**EGFR – Receptor protein-tyrosine kinase in Gallus gallus**

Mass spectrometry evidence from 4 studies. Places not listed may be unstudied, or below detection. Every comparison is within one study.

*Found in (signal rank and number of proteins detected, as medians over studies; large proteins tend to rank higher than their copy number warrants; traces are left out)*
bursa of Fabricius (Gallus gallus with Reticuloendotheliosis virus)  #1700 of 5600 (1 study)
liver  #2300 of 5300 (1 study)
chondrogenic micromass culture  #4100 of 5900 (1 study)

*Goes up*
day 6 vs day 1 of chondrogenic culture, in chondrogenic micromass cultures from chicken embryonic limb bud chondroprogenitor cells: 1.9x (n=3)

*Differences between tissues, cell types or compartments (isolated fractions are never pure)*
migrasomes (collagen) vs cell body, in Gallus gallus embryo cells: 2.9x higher (n=3)
migrasomes (trypsin) vs cell body, in Gallus gallus embryo cells: 3x higher (n=2)